**Cofactor and vitamin changes in Prochlorococcus marinus MED4 cultures 24 hours after high-dose P-SSP7 phage infection**

Non-axenic Prochlorococcus MED4 cultures were inoculated with the T7-like lytic cyanophage P-SSP7 at about 0.7 viruses per host cell, or left uninfected. Both were filtered 24 hours later. During infection the phage redirects host metabolism toward making new virions, and T7-like phages eventually lyse the cell.

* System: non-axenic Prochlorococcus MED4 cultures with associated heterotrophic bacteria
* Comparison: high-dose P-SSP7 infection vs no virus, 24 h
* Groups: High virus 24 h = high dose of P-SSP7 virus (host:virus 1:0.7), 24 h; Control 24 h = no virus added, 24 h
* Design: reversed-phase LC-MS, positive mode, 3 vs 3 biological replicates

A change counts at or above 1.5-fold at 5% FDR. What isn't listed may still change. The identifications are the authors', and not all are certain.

Of 12 compounds compared, none was higher and 4 lower in “High virus 24 h” than in “Control 24 h”.

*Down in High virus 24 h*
* Agmatine [30×, q=0.006]
* Desthiobiotin [25×, q=0.006]
* S-Adenosylmethionine [5.7×, q=0.006]
* Pyridoxine [1.9×, q=0.03]

Agmatine and the biotin precursor desthiobiotin drop by roughly 25–30-fold, and S-adenosylmethionine, the main methyl donor, falls about six-fold. Amounts are per volume of culture, so fewer host cells after lysis and the continued growth of the controls add to the differences.